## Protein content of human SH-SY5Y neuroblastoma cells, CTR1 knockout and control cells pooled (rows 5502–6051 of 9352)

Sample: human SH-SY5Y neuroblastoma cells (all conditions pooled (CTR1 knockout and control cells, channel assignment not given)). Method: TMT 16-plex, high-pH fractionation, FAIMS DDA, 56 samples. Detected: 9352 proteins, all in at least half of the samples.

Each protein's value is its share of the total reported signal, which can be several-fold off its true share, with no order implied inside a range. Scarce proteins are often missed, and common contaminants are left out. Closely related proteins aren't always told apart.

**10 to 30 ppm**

| gene name | protein |
| --- | --- |
| ABHD17B | Alpha/beta hydrolase domain-containing protein 17B |
| ABL1 | Tyrosine-protein kinase ABL1 |
| ACAD10 | Acyl-CoA dehydrogenase family member 10 |
| ACBD6 | Acyl-CoA-binding domain-containing protein 6 |
| ADAM15 | Disintegrin and metalloproteinase domain-containing protein 15 |
| AHCYL2 | Adenosylhomocysteinase 3 |
| AK5 | Adenylate kinase isoenzyme 5 |
| AKAP11 | A-kinase anchor protein 11 |
| AKR1C1 | Aldo-keto reductase family 1 member C1 |
| AKT1S1 | Proline-rich AKT1 substrate 1 |
| ALAD | Delta-aminolevulinic acid dehydratase |
| ALG10 | Dol-P-Glc:Glc(2)Man(9)GlcNAc(2)-PP-Dol alpha-1,2-glucosyltransferase |
| ALKBH8 | tRNA (carboxymethyluridine(34)-5-O)-methyltransferase ALKBH8 |
| AMFR | E3 ubiquitin-protein ligase AMFR |
| AMT | Aminomethyltransferase, mitochondrial |
| ANGPTL2 | Angiopoietin-related protein 2 |
| ANKRD13A | Ankyrin repeat domain-containing protein 13A |
| ANKRD40 | Ankyrin repeat domain-containing protein 40 |
| ANKS3 | Ankyrin repeat and SAM domain-containing protein 3 |
| APPBP2 | Amyloid protein-binding protein 2 |
| AREL1 | Apoptosis-resistant E3 ubiquitin protein ligase 1 |
| ARG2 | Arginase-2, mitochondrial |
| ARHGAP11A | Rho GTPase-activating protein 11A |
| ARHGAP26 | Rho GTPase-activating protein 26 |
| ARHGEF17 | Rho guanine nucleotide exchange factor 17 |
| ARK2N | Protein ARK2N |
| ARL5B | ADP-ribosylation factor-like protein 5B |
| ARL6IP6 | ADP-ribosylation factor-like protein 6-interacting protein 6 |
| ARL8B | ADP-ribosylation factor-like protein 8B |
| ARV1 | Protein ARV1 |
| ASTN2 | Astrotactin-2 |
| ASXL2 | Putative Polycomb group protein ASXL2 |
| ATAD5 | ATPase family AAA domain-containing protein 5 |
| ATN1 | Atrophin-1 |
| ATP13A3 | Polyamine-transporting ATPase 13A3 |
| ATP1A3 | Sodium/potassium-transporting ATPase subunit alpha-3 |
| ATP5MK | ATP synthase F(0) complex subunit k, mitochondrial |
| ATP9B | Probable phospholipid-transporting ATPase IIB |
| AURKA | Aurora kinase A |
| AUTS2 | Autism susceptibility gene 2 protein |
| AZI2 | 5-azacytidine-induced protein 2 |
| B2M | Beta-2-microglobulin |
| BAG4 | BAG family molecular chaperone regulator 4 |
| BAIAP2 | BAR/IMD domain-containing adapter protein 2 |
| BARD1 | BRCA1-associated RING domain protein 1 |
| BCKDK | Branched-chain alpha-ketoacid dehydrogenase kinase |
| BCL10 | B-cell lymphoma/leukemia 10 |
| BCL7C | B-cell CLL/lymphoma 7 protein family member C |
| BCLAF3 | BCLAF1 and THRAP3 family member 3 |
| BICRA | BRD4-interacting chromatin-remodeling complex-associated protein |
| BIN3 | Bridging integrator 3 |
| BLOC1S5 | Biogenesis of lysosome-related organelles complex 1 subunit 5 |
| BOLA1 | BolA-like protein 1 |
| BOLA3 | BolA-like protein 3 |
| BRF1 | Transcription factor IIIB 90 kDa subunit |
| C1GALT1 | Glycoprotein-N-acetylgalactosamine 3-beta-galactosyltransferase 1 |
| C2orf76 | UPF0538 protein C2orf76 |
| CACHD1 | VWFA and cache domain-containing protein 1 |
| CACNB3 | Voltage-dependent L-type calcium channel subunit beta-3 |
| CACUL1 | CDK2-associated and cullin domain-containing protein 1 |
| CAMKV | CaM kinase-like vesicle-associated protein |
| CAND2 | Cullin-associated NEDD8-dissociated protein 2 |
| CARMIL1 | F-actin-uncapping protein LRRC16A |
| CASD1 | N-acetylneuraminate (7)9-O-acetyltransferase |
| CCDC102A | Coiled-coil domain-containing protein 102A |
| CCDC127 | Coiled-coil domain-containing protein 127 |
| CCDC134 | Coiled-coil domain-containing protein 134 |
| CCDC174 | Coiled-coil domain-containing protein 174 |
| CCDC7 | Coiled-coil domain-containing protein 7 |
| CCDC77 | Coiled-coil domain-containing protein 77 |
| CCDC85B | Coiled-coil domain-containing protein 85B |
| CCDC85C | Coiled-coil domain-containing protein 85C |
| CCNC | Cyclin-C |
| CCNT2 | Cyclin-T2 |
| CCPG1 | Cell cycle progression protein 1 |
| CD276 | CD276 antigen |
| CD320 | CD320 antigen |
| CD46 | Membrane cofactor protein |
| CDC25C | M-phase inducer phosphatase 3 |
| CDC42EP3 | Cdc42 effector protein 3 |
| CDH11 | Cadherin-11 |
| CELF3 | CUGBP Elav-like family member 3 |
| CENPK | Centromere protein K |
| CENPP | Centromere protein P |
| CENPQ | Centromere protein Q |
| CENPU | Centromere protein U |
| CEP164 | Centrosomal protein of 164 kDa |
| CHAC2 | Glutathione-specific gamma-glutamylcyclotransferase 2 |
| CHCHD1 | Small ribosomal subunit protein mS37 |
| CHKB | Choline/ethanolamine kinase |
| CHRAC1 | Chromatin accessibility complex protein 1 |
| CHURC1 | Protein Churchill |
| CIAO3 | Cytosolic iron-sulfur assembly component 3 |
| CIC | Protein capicua homolog |
| CIR1 | Corepressor interacting with RBPJ 1 |
| CKAP2L | Cytoskeleton-associated protein 2-like |
| CLCN6 | H(+)/Cl(-) exchange transporter 6 |
| CLK2 | Dual specificity protein kinase CLK2 |
| CLUAP1 | Clusterin-associated protein 1 |
| CMIP | C-Maf-inducing protein |
| CNPY4 | Protein canopy homolog 4 |
| CNST | Consortin |
| COL6A1 | Collagen alpha-1(VI) chain |
| COLEC11 | Collectin-11 |
| COMMD1 | COMM domain-containing protein 1 |
| CPAP | Centrosomal P4.1-associated protein |
| CPNE2 | Copine-2 |
| CTNNA2 | Catenin alpha-2 |
| CUSTOS | Protein CUSTOS |
| CYHR1 | Cysteine and histidine-rich protein 1 |
| D2HGDH | D-2-hydroxyglutarate dehydrogenase, mitochondrial |
| DALRD3 | DALR anticodon-binding domain-containing protein 3 |
| DCAF11 | DDB1- and CUL4-associated factor 11 |
| DCAF15 | DDB1- and CUL4-associated factor 15 |
| DCAF6 | DDB1- and CUL4-associated factor 6 |
| DCUN1D4 | DCN1-like protein 4 |
| DDRGK1 | DDRGK domain-containing protein 1 |
| DENND2B | DENN domain-containing protein 2B |
| DGUOK | Deoxyguanosine kinase, mitochondrial |
| DHRS11 | Dehydrogenase/reductase SDR family member 11 |
| DIS3L | DIS3-like exonuclease 1 |
| DNAJB2 | DnaJ homolog subfamily B member 2 |
| DNAJC15 | DnaJ homolog subfamily C member 15 |
| DNAJC5 | DnaJ homolog subfamily C member 5 |
| DNTTIP1 | Deoxynucleotidyltransferase terminal-interacting protein 1 |
| DOCK9 | Dedicator of cytokinesis protein 9 |
| DOT1L | Histone-lysine N-methyltransferase, H3 lysine-79 specific |
| DPH1 | 2-(3-amino-3-carboxypropyl)histidine synthase subunit 1 |
| DPH5 | Diphthine methyl ester synthase |
| DPP8 | Dipeptidyl peptidase 8 |
| DPY19L3 | Protein C-mannosyl-transferase DPY19L3 |
| DROSHA | Ribonuclease 3 |
| DTNBP1 | Dysbindin |
| DUS1L | tRNA-dihydrouridine(16/17) synthase [NAD(P)(+)]-like |
| DUS2 | tRNA-dihydrouridine(20) synthase [NAD(P)+]-like |
| DYNC2I1 | Cytoplasmic dynein 2 intermediate chain 1 |
| DYNC2I2 | Cytoplasmic dynein 2 intermediate chain 2 |
| DYNC2LI1 | Cytoplasmic dynein 2 light intermediate chain 1 |
| DYNLT2B | Dynein light chain Tctex-type protein 2B |
| EFNB1 | Ephrin-B1 |
| EI24 | Etoposide-induced protein 2.4 homolog |
| ELL | RNA polymerase II elongation factor ELL |
| EP300 | Histone acetyltransferase p300 |
| EPDR1 | Mammalian ependymin-related protein 1 |
| ERG28 | Ergosterol biosynthetic protein 28 homolog |
| ESCO2 | N-acetyltransferase ESCO2 |
| EXO1 | Exonuclease 1 |
| F8A1 | 40-kDa huntingtin-associated protein |
| FADD | FAS-associated death domain protein |
| FAIM | Fas apoptotic inhibitory molecule 1 |
| FAM117B | Protein FAM117B |
| FAM118B | Protein FAM118B |
| FAM193A | Protein FAM193A |
| FAM76A | Protein FAM76A |
| FBLN1 | Fibulin-1 |
| FBXO11 | F-box only protein 11 |
| FBXO5 | F-box only protein 5 |
| FCHSD2 | F-BAR and double SH3 domains protein 2 |
| FCSK | L-fucose kinase |
| FEM1A | Protein fem-1 homolog A |
| FEM1B | Protein fem-1 homolog B |
| FEZ2 | Fasciculation and elongation protein zeta-2 |
| FHIT | Bis(5'-adenosyl)-triphosphatase |
| FHOD3 | FH1/FH2 domain-containing protein 3 |
| FKBPL | FK506-binding protein-like |
| FLVCR1 | Choline/ethanolamine transporter FLVCR1 |
| FRAS1 | Extracellular matrix organizing protein FRAS1 |
| FRY | Protein furry homolog |
| FTSJ1 | tRNA (cytidine(32)/guanosine(34)-2'-O)-methyltransferase |
| GALC | Galactocerebrosidase |
| GALK2 | N-acetylgalactosamine kinase |
| GALT | Galactose-1-phosphate uridylyltransferase |
| GAMT | Guanidinoacetate N-methyltransferase |
| GAN | Gigaxonin |
| GARRE1 | Granule associated Rac and RHOG effector protein 1 |
| GATC | Glutamyl-tRNA(Gln) amidotransferase subunit C, mitochondrial |
| GATM | Glycine amidinotransferase, mitochondrial |
| GGT7 | Glutathione hydrolase 7 |
| GID4 | Glucose-induced degradation protein 4 homolog |
| GLRX5 | Glutaredoxin-related protein 5, mitochondrial |
| GLT8D1 | Glycosyltransferase 8 domain-containing protein 1 |
| GMIP | GEM-interacting protein |
| GNA12 | Guanine nucleotide-binding protein subunit alpha-12 |
| GOLGA7 | Golgin subfamily A member 7 |
| GORASP1 | Golgi reassembly-stacking protein 1 |
| GPAM | Glycerol-3-phosphate acyltransferase 1, mitochondrial |
| GPATCH1 | G patch domain-containing protein 1 |
| GPATCH2 | G patch domain-containing protein 2 |
| GSKIP | GSK3B-interacting protein |
| GTF2A1 | Transcription initiation factor IIA subunit 1 |
| GTF3A | Transcription factor IIIA |
| GTSE1 | G2 and S phase-expressed protein 1 |
| GUCY1A1 | Guanylate cyclase soluble subunit alpha-1 |
| GXYLT1 | Glucoside xylosyltransferase 1 |
| H2AC21 | Histone H2A type 2-B |
| HDAC9 | Histone deacetylase 9 |
| HDDC2 | 5'-deoxynucleotidase HDDC2 |
| HEMK2 | Methyltransferase HEMK2 |
| HGF | Hepatocyte growth factor |
| HID1 | Protein HID1 |
| HIVEP2 | Transcription factor HIVEP2 |
| HMGXB4 | HMG domain-containing protein 4 |
| HSCB | Iron-sulfur cluster co-chaperone protein HscB |
| ID1 | DNA-binding protein inhibitor ID-1 |
| IFRD2 | Interferon-related developmental regulator 2 |
| IFT57 | Intraflagellar transport protein 57 homolog |
| IFT80 | Intraflagellar transport protein 80 homolog |
| IGSF1 | Immunoglobulin superfamily member 1 |
| ISCA1 | Iron-sulfur cluster assembly 1 homolog, mitochondrial |
| ISCA2 | Iron-sulfur cluster assembly 2 homolog, mitochondrial |
| ISLR2 | Immunoglobulin superfamily containing leucine-rich repeat protein 2 |
| ITFG2 | KICSTOR complex protein ITFG2 |
| JADE3 | Protein Jade-3 |
| JUND | Transcription factor JunD |
| KANSL3 | KAT8 regulatory NSL complex subunit 3 |
| KAT14 | Cysteine-rich protein 2-binding protein |
| KBTBD4 | Kelch repeat and BTB domain-containing protein 4 |
| KDM4B | Lysine-specific demethylase 4B |
| KEAP1 | Kelch-like ECH-associated protein 1 |
| KHNYN | Protein KHNYN |
| KIF16B | Kinesin-like protein KIF16B |
| KIF18B | Kinesin-like protein KIF18B |
| KIF1A | Kinesin-like protein KIF1A |
| KLHL22 | Kelch-like protein 22 |
| KLHL25 | Kelch-like protein 25 |
| KLHL42 | Kelch-like protein 42 |
| LAMB2 | Laminin subunit beta-2 |
| LAMTOR1 | Ragulator complex protein LAMTOR1 |
| LAMTOR3 | Ragulator complex protein LAMTOR3 |
| LARP6 | La-related protein 6 |
| LDB1 | LIM domain-binding protein 1 |
| LDLR | Low-density lipoprotein receptor |
| LENG1 | Leukocyte receptor cluster member 1 |
| LHPP | Phospholysine phosphohistidine inorganic pyrophosphate phosphatase |
| LIN37 | Protein lin-37 homolog |
| LIN9 | Protein lin-9 homolog |
| LPCAT4 | Lysophospholipid acyltransferase LPCAT4 |
| LRIF1 | Ligand-dependent nuclear receptor-interacting factor 1 |
| LRRC14 | Leucine-rich repeat-containing protein 14 |
| LRRC20 | Leucine-rich repeat-containing protein 20 |
| LRRC45 | Leucine-rich repeat-containing protein 45 |
| LRRC49 | Leucine-rich repeat-containing protein 49 |
| LRRC8B | Volume-regulated anion channel subunit LRRC8B |
| LSM8 | U6 snRNA-associated Sm-like protein LSm8 |
| LYSMD2 | LysM and putative peptidoglycan-binding domain-containing protein 2 |
| LZTS1 | Leucine zipper putative tumor suppressor 1 |
| MAD2L2 | Mitotic spindle assembly checkpoint protein MAD2B |
| MAF1 | Repressor of RNA polymerase III transcription MAF1 homolog |
| MAGED4 | Melanoma-associated antigen D4 |
| MAN2A1 | Alpha-mannosidase 2 |
| MAN2C1 | Alpha-mannosidase 2C1 |
| MANBA | Beta-mannosidase |
| MANBAL | Protein MANBAL |
| MAP4K2 | Mitogen-activated protein kinase kinase kinase kinase 2 |
| MAPK4 | Mitogen-activated protein kinase 4 |
| MAPKAP1 | Target of rapamycin complex 2 subunit MAPKAP1 |
| MARCHF5 | E3 ubiquitin-protein ligase MARCHF5 |
| MARCHF6 | E3 ubiquitin-protein ligase MARCHF6 |
| MBD2 | Methyl-CpG-binding domain protein 2 |
| MBIP | MAP3K12-binding inhibitory protein 1 |
| MBOAT2 | Membrane-bound glycerophospholipid O-acyltransferase 2 |
| MDM4 | Protein Mdm4 |
| MDP1 | Magnesium-dependent phosphatase 1 |
| MED10 | Mediator of RNA polymerase II transcription subunit 10 |
| MED25 | Mediator of RNA polymerase II transcription subunit 25 |
| METTL9 | Protein-L-histidine N-pros-methyltransferase |
| MFGE8 | Lactadherin |
| MGAT1 | Alpha-1,3-mannosyl-glycoprotein 2-beta-N-acetylglucosaminyltransferase |
| MGAT2 | Alpha-1,6-mannosyl-glycoprotein 2-beta-N-acetylglucosaminyltransferase |
| MGRN1 | E3 ubiquitin-protein ligase MGRN1 |
| Mgu | Uroporphyrinogen-III synthase |
| MICOS10 | MICOS complex subunit MIC10 |
| MIEF1 | Mitochondrial dynamics protein MIEF1 |
| MIGA1 | Mitoguardin 1 |
| MLLT6 | Protein AF-17 |
| MLST8 | Target of rapamycin complex subunit LST8 |
| MMAB | Corrinoid adenosyltransferase MMAB |
| MRM2 | rRNA methyltransferase 2, mitochondrial |
| MRPL32 | Large ribosomal subunit protein bL32m |
| MRPL34 | Large ribosomal subunit protein bL34m |
| MRPS24 | Small ribosomal subunit protein uS3m |
| MSI1 | RNA-binding protein Musashi homolog 1 |
| MSL1 | Male-specific lethal 1 homolog |
| MSRA | Mitochondrial peptide methionine sulfoxide reductase |
| MT-ND4 | NADH-ubiquinone oxidoreductase chain 4 |
| MTCH1 | Mitochondrial carrier homolog 1 |
| MTERF4 | Transcription termination factor 4, mitochondrial |
| MTFMT | Methionyl-tRNA formyltransferase, mitochondrial |
| MTFR1L | Mitochondrial fission regulator 1-like |
| MTM1 | Myotubularin |
| MTMR4 | Phosphatidylinositol-3,5-bisphosphate 3-phosphatase MTMR4 |
| MTRES1 | Mitochondrial transcription rescue factor 1 |
| MTSS2 | Protein MTSS 2 |
| MVB12A | Multivesicular body subunit 12A |
| NAA30 | N-alpha-acetyltransferase 30 |
| NAT14 | Probable N-acetyltransferase 14 |
| NDRG1 | Protein NDRG1 |
| NDUFAF5 | Arginine-hydroxylase NDUFAF5, mitochondrial |
| NECAP1 | Adaptin ear-binding coat-associated protein 1 |
| NECTIN2 | Nectin-2 |
| NECTIN3 | Nectin-3 |
| NEK2 | Serine/threonine-protein kinase Nek2 |
| NFATC4 | Nuclear factor of activated T-cells, cytoplasmic 4 |
| NFU1 | NFU1 iron-sulfur cluster scaffold homolog, mitochondrial |
| NGRN | Neugrin |
| NHS | Actin remodeling regulator NHS |
| NIN | Ninein |
| NKAP | NF-kappa-B-activating protein |
| NOL12 | Nucleolar protein 12 |
| NOL3 | Nucleolar protein 3 |
| NOP10 | H/ACA ribonucleoprotein complex subunit 3 |
| NPAT | Protein NPAT |
| NPTN | Neuroplastin |
| NR2F6 | Nuclear receptor subfamily 2 group F member 6 |
| NT5C3B | 7-methylguanosine phosphate-specific 5'-nucleotidase |
| NUBPL | Iron-sulfur cluster transfer protein NUBPL |
| NYNRIN | Protein NYNRIN |
| ODC1 | Ornithine decarboxylase |
| OPHN1 | Oligophrenin-1 |
| OPTN | Optineurin |
| ORC1 | Origin recognition complex subunit 1 |
| OTUD5 | OTU domain-containing protein 5 |
| OXSM | 3-oxoacyl-[acyl-carrier-protein] synthase, mitochondrial |
| PALM3 | Paralemmin-3 |
| PAM | Peptidyl-glycine alpha-amidating monooxygenase |
| PBX1 | Pre-B-cell leukemia transcription factor 1 |
| PCBD2 | Pterin-4-alpha-carbinolamine dehydratase 2 |
| PCDHB3 | Protocadherin beta-3 |
| PCOLCE | Procollagen C-endopeptidase enhancer 1 |
| PDF | Peptide deformylase, mitochondrial |
| PDGFRA | Platelet-derived growth factor receptor alpha |
| PDZD11 | PDZ domain-containing protein 11 |
| PEX6 | Peroxisomal ATPase PEX6 |
| PHF21A | PHD finger protein 21A |
| PHKA2 | Phosphorylase b kinase regulatory subunit alpha, liver isoform |
| PHOX2B | Paired mesoderm homeobox protein 2B |
| PIAS1 | E3 SUMO-protein ligase PIAS1 |
| PIAS4 | E3 SUMO-protein ligase PIAS4 |
| PIGG | GPI ethanolamine phosphate transferase 2, catalytic subunit |
| PIGO | GPI ethanolamine phosphate transferase 3, catalytic subunit |
| PIK3CB | Phosphatidylinositol 4,5-bisphosphate 3-kinase catalytic subunit beta isoform |
| PIP4K2A | Phosphatidylinositol 5-phosphate 4-kinase type-2 alpha |
| PISD | Phosphatidylserine decarboxylase proenzyme, mitochondrial |
| PJA2 | E3 ubiquitin-protein ligase Praja-2 |
| PKP4 | Plakophilin-4 |
| PLCB1 | 1-phosphatidylinositol 4,5-bisphosphate phosphodiesterase beta-1 |
| PLCD1 | 1-phosphatidylinositol 4,5-bisphosphate phosphodiesterase delta-1 |
| PLCH1 | 1-phosphatidylinositol 4,5-bisphosphate phosphodiesterase eta-1 |
| PLEKHA2 | Pleckstrin homology domain-containing family A member 2 |
| PLXNA3 | Plexin-A3 |
| PNMA1 | Paraneoplastic antigen Ma1 |
| POC5 | Centrosomal protein POC5 |
| POLE2 | DNA polymerase epsilon subunit 2 |
| POMK | Protein O-mannose kinase |
| POMP | Proteasome maturation protein |
| POT1 | Protection of telomeres protein 1 |
| POU2F1 | POU domain, class 2, transcription factor 1 |
| POU3F2 | POU domain, class 3, transcription factor 2 |
| PPP1R14B | Protein phosphatase 1 regulatory subunit 14B |
| PPP1R37 | Protein phosphatase 1 regulatory subunit 37 |
| PPP2R3A | Serine/threonine-protein phosphatase 2A regulatory subunit B'' subunit alpha |
| PPP3CC | Serine/threonine-protein phosphatase 2B catalytic subunit gamma isoform |
| PRKAB2 | 5'-AMP-activated protein kinase subunit beta-2 |
| PRKAR1B | cAMP-dependent protein kinase type I-beta regulatory subunit |
| PRKCE | Protein kinase C epsilon type |
| PRKD2 | Serine/threonine-protein kinase D2 |
| PRKX | cAMP-dependent protein kinase catalytic subunit PRKX |
| PRMT7 | Protein arginine N-methyltransferase 7 |
| PRPF40B | Pre-mRNA-processing factor 40 homolog B |
| PRR11 | Proline-rich protein 11 |
| PRR3 | Proline-rich protein 3 |
| PSD3 | PH and SEC7 domain-containing protein 3 |
| PSMG3 | Proteasome assembly chaperone 3 |
| PTBP3 | Polypyrimidine tract-binding protein 3 |
| PTCD2 | Pentatricopeptide repeat-containing protein 2, mitochondrial |
| PTDSS2 | Phosphatidylserine synthase 2 |
| PTPMT1 | Phosphatidylglycerophosphatase and protein-tyrosine phosphatase 1 |
| PTPN21 | Tyrosine-protein phosphatase non-receptor type 21 |
| PTPRE | Receptor-type tyrosine-protein phosphatase epsilon |
| PTPRG | Receptor-type tyrosine-protein phosphatase gamma |
| PTRH1 | Peptidyl-tRNA hydrolase |
| PUS7L | Pseudouridylate synthase PUS7L |
| PYCR3 | Pyrroline-5-carboxylate reductase 3 |
| RAB11FIP2 | Rab11 family-interacting protein 2 |
| RAB28 | Ras-related protein Rab-28 |
| RAB31 | Ras-related protein Rab-31 |
| RAB33A | Ras-related protein Rab-33A |
| RAB3A | Ras-related protein Rab-3A |
| RAB43 | Ras-related protein Rab-43 |
| RAD54B | DNA repair and recombination protein RAD54B |
| RALGPS2 | Ras-specific guanine nucleotide-releasing factor RalGPS2 |
| RAPGEF2 | Rap guanine nucleotide exchange factor 2 |
| RBBP8 | DNA endonuclease RBBP8 |
| RBIS | Ribosomal biogenesis factor |
| RBL1 | Retinoblastoma-like protein 1 |
| RBM4 | RNA-binding protein 4 |
| RBMS1 | RNA-binding motif, single-stranded-interacting protein 1 |
| REC8 | Meiotic recombination protein REC8 homolog |
| REEP4 | Receptor expression-enhancing protein 4 |
| RGL2 | Ral guanine nucleotide dissociation stimulator-like 2 |
| RGP1 | RAB6A-GEF complex partner protein 2 |
| RHOBTB3 | Rho-related BTB domain-containing protein 3 |
| RIMS3 | Regulating synaptic membrane exocytosis protein 3 |
| RIOK3 | Serine/threonine-protein kinase RIO3 |
| RMDN2 | Regulator of microtubule dynamics protein 2 |
| RMI1 | RecQ-mediated genome instability protein 1 |
| RNASEH1 | Ribonuclease H1 |
| RNF126 | E3 ubiquitin-protein ligase RNF126 |
| RNF150 | RING finger protein 150 |
| RNF181 | E3 ubiquitin-protein ligase RNF181 |
| RNF34 | E3 ubiquitin-protein ligase RNF34 |
| RPGR | X-linked retinitis pigmentosa GTPase regulator |
| RPS6KC1 | Ribosomal protein S6 kinase delta-1 |
| RSL24D1 | Probable ribosome biogenesis protein RLP24 |
| RTKN | Rhotekin |
| RTL5 | Retrotransposon Gag-like protein 5 |
| RUFY2 | RUN and FYVE domain-containing protein 2 |
| RWDD2B | RWD domain-containing protein 2B |
| SARAF | Store-operated calcium entry-associated regulatory factor |
| SCAMP2 | Secretory carrier-associated membrane protein 2 |
| SCAP | Sterol regulatory element-binding protein cleavage-activating protein |
| SCAPER | S phase cyclin A-associated protein in the endoplasmic reticulum |
| SCARF2 | Scavenger receptor class F member 2 |
| SCO2 | Protein SCO2 homolog, mitochondrial |
| SDF2 | Stromal cell-derived factor 2 |
| SELENOK | Selenoprotein K |
| SELENOO | Protein adenylyltransferase SelO, mitochondrial |
| SEMA4D | Semaphorin-4D |
| SENP7 | Sentrin-specific protease 7 |
| SERPINI1 | Neuroserpin |
| SFXN2 | Sideroflexin-2 |
| SGSM3 | Small G protein signaling modulator 3 |
| SGTB | Small glutamine-rich tetratricopeptide repeat-containing protein beta |
| SH3BP5L | SH3 domain-binding protein 5-like |
| SH3RF1 | E3 ubiquitin-protein ligase SH3RF1 |
| SHARPIN | Sharpin |
| SHCBP1 | SHC SH2 domain-binding protein 1 |
| SIRT3 | NAD-dependent protein deacetylase sirtuin-3, mitochondrial |
| SIRT5 | NAD-dependent protein deacylase sirtuin-5, mitochondrial |
| SIRT6 | NAD-dependent protein deacylase sirtuin-6 |
| SLC11A2 | Natural resistance-associated macrophage protein 2 |
| SLC12A9 | Solute carrier family 12 member 9 |
| SLC20A1 | Sodium-dependent phosphate transporter 1 |
| SLC25A14 | Brain mitochondrial carrier protein 1 |
| SLC25A32 | Solute carrier family 25 member 32 |
| SLC25A40 | Mitochondrial glutathione transporter SLC25A40 |
| SLC33A1 | Acetyl-coenzyme A transporter 1 |
| SLC6A2 | Sodium-dependent noradrenaline transporter |
| SLF1 | SMC5-SMC6 complex localization factor protein 1 |
| SNX19 | Sorting nexin-19 |
| SORBS3 | Vinexin |
| SPATA20 | Spermatogenesis-associated protein 20 |
| SRR | Serine racemase |
| SSBP3 | Single-stranded DNA-binding protein 3 |
| SSNA1 | Microtubule nucleation factor SSNA1 |
| SSX2IP | Afadin- and alpha-actinin-binding protein |
| ST7 | Suppressor of tumorigenicity 7 protein |
| STMN3 | Stathmin-3 |
| STX10 | Syntaxin-10 |
| STX3 | Syntaxin-3 |
| SUPT20H | Transcription factor SPT20 homolog |
| SUPT4H1 | Transcription elongation factor SPT4 |
| SYPL1 | Synaptophysin-like protein 1 |
| TADA2B | Transcriptional adapter 2-beta |
| TAF1A | TATA box-binding protein-associated factor RNA polymerase I subunit A |
| TAF1C | TATA box-binding protein-associated factor RNA polymerase I subunit C |
| TAF3 | Transcription initiation factor TFIID subunit 3 |
| TAGLN | Transgelin |
| TARBP1 | tRNA (guanosine(18)-2'-O)-methyltransferase TARBP1 |
| TBC1D10A | TBC1 domain family member 10A |
| TBC1D17 | TBC1 domain family member 17 |
| TBX3 | T-box transcription factor TBX3 |
| TCHP | Trichoplein keratin filament-binding protein |
| TDG | G/T mismatch-specific thymine DNA glycosylase |
| TDP2 | Tyrosyl-DNA phosphodiesterase 2 |
| TEAD1 | Transcriptional enhancer factor TEF-1 |
| TGFB1I1 | Transforming growth factor beta-1-induced transcript 1 protein |
| THAP11 | THAP domain-containing protein 11 |
| THEM4 | Acyl-coenzyme A thioesterase THEM4 |
| THY1 | Thy-1 membrane glycoprotein |
| TIPIN | TIMELESS-interacting protein |
| TLE5 | TLE family member 5 |
| TMEM106B | Transmembrane protein 106B |
| TMEM115 | Transmembrane protein 115 |
| TMEM120A | Transmembrane protein 120A |
| TMEM167A | Protein kish-A |
| TMEM181 | Transmembrane protein 181 |
| TMEM201 | Transmembrane protein 201 |
| TMEM259 | Membralin |
| TMTC4 | Protein O-mannosyl-transferase TMTC4 |
| TNRC6C | Trinucleotide repeat-containing gene 6C protein |
| TOMM7 | Mitochondrial import receptor subunit TOM7 homolog |
| TPRG1L | Tumor protein p63-regulated gene 1-like protein |
| TRAF3IP1 | TRAF3-interacting protein 1 |
| TRAM1 | Translocating chain-associated membrane protein 1 |
| TRAPPC1 | Trafficking protein particle complex subunit 1 |
| TRIT1 | tRNA dimethylallyltransferase |
| TRMT112 | Multifunctional methyltransferase subunit TRM112-like protein |
| TSPYL1 | Testis-specific Y-encoded-like protein 1 |
| TSR3 | 18S rRNA aminocarboxypropyltransferase |
| TTC39A | Tetratricopeptide repeat protein 39A |
| TTC8 | Tetratricopeptide repeat protein 8 |
| TTYH3 | Protein tweety homolog 3 |
| TUBA1C | Tubulin alpha-1C chain |
| TWIST1 | Twist-related protein 1 |
| TYW3 | tRNA wybutosine-synthesizing protein 3 homolog |
| UBE2G1 | Ubiquitin-conjugating enzyme E2 G1 |
| ULK3 | Serine/threonine-protein kinase ULK3 |
| UNC119 | Protein unc-119 homolog A |
| UQCC2 | Ubiquinol-cytochrome c reductase complex assembly factor 2 |
| UVRAG | UV radiation resistance-associated gene protein |
| UXS1 | UDP-glucuronic acid decarboxylase 1 |
| VANGL2 | Vang-like protein 2 |
| VAV3 | Guanine nucleotide exchange factor VAV3 |
| VEZT | Vezatin |
| VLDLR | Very low-density lipoprotein receptor |
| VMA12 | Vacuolar ATPase assembly protein VMA12 |
| VPS13B | Intermembrane lipid transfer protein VPS13B |
| WDR20 | WD repeat-containing protein 20 |
| WDR54 | WD repeat-containing protein 54 |
| WIPF1 | WAS/WASL-interacting protein family member 1 |
| WWC3 | Protein WWC3 |
| XYLB | Xylulose kinase |
| YIF1B | Protein YIF1B |
| YOD1 | Ubiquitin thioesterase OTU1 |
| ZBED4 | Zinc finger BED domain-containing protein 4 |
| ZBED5 | Zinc finger BED domain-containing protein 5 |
| ZBTB40 | Zinc finger and BTB domain-containing protein 40 |
| ZBTB7B | Zinc finger and BTB domain-containing protein 7B |
| ZDHHC17 | Palmitoyltransferase ZDHHC17 |
| ZDHHC5 | Palmitoyltransferase ZDHHC5 |
| ZFP62 | Zinc finger protein 62 homolog |
| ZFPM1 | Zinc finger protein ZFPM1 |
| ZFYVE26 | Zinc finger FYVE domain-containing protein 26 |
| ZFYVE9 | Zinc finger FYVE domain-containing protein 9 |
| ZHX1 | Zinc fingers and homeoboxes protein 1 |
| ZMYM1 | Zinc finger MYM-type protein 1 |
| ZMYM3 | Zinc finger MYM-type protein 3 |
| ZNF143 | Zinc finger protein 143 |
| ZNF185 | Zinc finger protein 185 |
| ZNF217 | Zinc finger protein 217 |
| ZNF22 | Zinc finger protein 22 |
| ZNF48 | Zinc finger protein 48 |
| ZNF740 | Zinc finger protein 740 |
| ZNF768 | Zinc finger protein 768 |
| ZNF787 | Zinc finger protein 787 |
| ZNF8 | Zinc finger protein 8 |
| ZNG1B | Zinc-regulated GTPase metalloprotein activator 1B |
| ZNHIT3 | Zinc finger HIT domain-containing protein 3 |
| ZSCAN18 | Zinc finger and SCAN domain-containing protein 18 |